Title: Xenopus tropicalis cnpy2 Canopy FGF-signaling regulator 2

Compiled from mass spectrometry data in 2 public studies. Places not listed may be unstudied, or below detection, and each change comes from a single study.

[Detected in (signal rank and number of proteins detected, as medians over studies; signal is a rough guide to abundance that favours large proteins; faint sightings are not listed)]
back skin [rank 1100 of 2100 (1 study)]
embryo [rank 1200 of 1900 (1 study)]
toe tip [rank 1300 of 2300 (1 study)]
toe tip with claw [rank 1500 of 2100 (1 study)]